# tufA (Elongation factor Tu, chloroplastic), Chlamydomonas reinhardtii

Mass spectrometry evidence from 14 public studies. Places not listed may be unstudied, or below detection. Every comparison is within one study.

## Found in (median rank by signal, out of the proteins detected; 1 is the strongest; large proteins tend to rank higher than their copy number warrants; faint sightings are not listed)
cultured cells | #47 of 1900 (12 studies, middle half 41 to 81)

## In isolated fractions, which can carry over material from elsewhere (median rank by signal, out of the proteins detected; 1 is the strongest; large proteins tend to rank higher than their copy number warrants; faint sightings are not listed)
cultured cells, thylakoids | #62 of 2200 (1 study)
cultured cells, membranes | #170 of 1800 (1 study)